Fjoh_0125 Outer membrane protein beta-barrel domain-containing protein in Flavobacterium johnsoniae

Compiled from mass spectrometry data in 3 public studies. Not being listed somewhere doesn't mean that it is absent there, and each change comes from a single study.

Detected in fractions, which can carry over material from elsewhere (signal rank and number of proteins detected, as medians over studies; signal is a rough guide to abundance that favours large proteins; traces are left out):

- cultured cells, outer membrane — rank 22 of 1800 (1 study)
- cultured cells, membranes — rank 420 of 1700 (2 studies, 360 to 480)

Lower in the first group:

- BamA depletion (aTC removed 6 h) vs BamA induced (with aTC), in membranes of Flavobacterium johnsoniae UW101 bamA depletion strain grown in CYE medium: 5.5x (n=3)